Lithostathine-1-beta (REG1B), Homo sapiens [P48304]

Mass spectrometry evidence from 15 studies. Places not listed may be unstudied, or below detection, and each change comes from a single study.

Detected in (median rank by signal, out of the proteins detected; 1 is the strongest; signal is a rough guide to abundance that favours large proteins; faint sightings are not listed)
exocrine pancreas: #54 of 5800 (2 studies, 15 to 94)
pancreatic islets: #460 of 4100 (4 studies, 30 to 1300)
pancreatic tumor: #1400 of 8200 (2 studies, 1300 to 1500)
exocrine pancreas parenchyma: #1100 of 2500 (1 study)
ileum: #2000 of 3500 (1 study)
pancreatic stroma: #2600 of 5300 (1 study)
pancreas: #2900 of 6300 (2 studies, 2600 to 3200)
colorectal tumor: #7000 of 10000 (1 study)

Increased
CKD stage 5 vs healthy controls, in urine of adult people: 4.8× (n=6)
CKD stage 5 vs CKD stage 1, in urine of adult people: 5.7× (n=9)
two years after bariatric surgery vs before surgery, in urine of adults with obesity: 22× (n=16)
recipients 4 weeks after transplantation vs donors before transplantation, in urine of people in living kidney transplantation: 5× (n=23)

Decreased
neoplastic parenchyma vs histologically healthy acinar parenchyma, in microdissected parenchymal regions of pancreas from pancreatic ductal adenocarcinoma patients: 27× (n=9)

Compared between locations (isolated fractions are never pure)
ductal organoids vs exocrine tissue, in Homo sapiens: quantified only in Exocrine tissue (n=2)
islets vs exocrine tissue, non-pregnant, in Homo sapiens: 5× lower (n=6)